# rplR – Large ribosomal subunit protein uL18 in Pseudomonas aeruginosa

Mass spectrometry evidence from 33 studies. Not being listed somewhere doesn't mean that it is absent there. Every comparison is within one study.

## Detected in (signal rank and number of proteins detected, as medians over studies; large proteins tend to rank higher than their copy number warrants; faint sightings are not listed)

cultured cells (Pseudomonas aeruginosa with Pseudomonas phage phiKZ)	rank 12 of 3000 (2 studies, 3 to 22)
intracellular in epithelial cells (Pseudomonas aeruginosa with Homo sapiens)	rank 25 of 4200 (1 study)
cultured cells (Pseudomonas aeruginosa with Pseudomonas phage WCHPA-P1)	rank 70 of 3400 (1 study)
cultured cells	rank 90 of 2500 (22 studies, middle half 50 to 150)
pellicle biofilm	rank 790 of 1800 (1 study)

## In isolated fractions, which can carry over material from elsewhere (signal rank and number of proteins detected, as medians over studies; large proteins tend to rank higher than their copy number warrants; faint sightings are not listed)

cultured cells, soluble fraction	rank 17 of 2200 (1 study)
cultured cells, membranes	rank 22 of 2000 (2 studies, 9 to 36)
cultured cells, extracellular vesicles	rank 54 of 1500 (2 studies, 16 to 93)
cultured cells, culture medium	rank 86 of 440 (1 study)
cultured cells, polyphosphate granule-enriched pellet	rank 130 of 720 (1 study)
cultured cells, cell surface	rank 230 of 930 (1 study)

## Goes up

Pseudomonas aeruginosa PA14 cultures; SsoPox W263I lactonase vs inactive SsoPox 5A8: 14x (n=4)
Pseudomonas aeruginosa PA14 cultures; SsoPox W263I plus GcL lactonases vs inactive SsoPox 5A8: 18x (n=4)
Pseudomonas aeruginosa UCBPP-PA14 cells in MOPS minimal medium; nutrient-replete growth vs 48 h nitrogen starvation: 4.5x (n=4)
Pseudomonas aeruginosa PAO1 cells; 10 µM D3 vs DMSO: 1.5x (n=4)

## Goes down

Pseudomonas aeruginosa PA14 liquid cultures; 6 h vs 1 h of growth: 2.7x (n=4)
Pseudomonas aeruginosa PA14 liquid cultures; 10 h vs 1 h of growth: 3.1x (n=4)

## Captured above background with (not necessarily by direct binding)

pull-downs from Pseudomonas aeruginosa PAO1 lysate with immobilized DXPS-ABP 1 adducts; DXPS-ABP 1 adduct pull-down vs biotin control: 2.6x (n=3, technical repeats)